TGGT1_310640 – Phosphorylase family protein, Toxoplasma gondii

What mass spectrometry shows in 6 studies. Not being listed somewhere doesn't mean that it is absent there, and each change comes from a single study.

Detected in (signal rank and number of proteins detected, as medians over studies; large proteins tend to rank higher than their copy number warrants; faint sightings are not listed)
- cultured cells  no. 100 of 2600 (1 study)
- tachyzoites  no. 140 of 4400 (3 studies, 120 to 180)

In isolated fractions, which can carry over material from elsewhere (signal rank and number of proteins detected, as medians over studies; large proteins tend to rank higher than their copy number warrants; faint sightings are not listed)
- tachyzoites, secreted proteins  no. 86 of 610 (1 study)
- tachyzoites, vesicle-depleted supernatant  no. 92 of 510 (1 study)

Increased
- Toxoplasma gondii infection vs uninfected [cultured human cells]: quantified only in infected (n=6)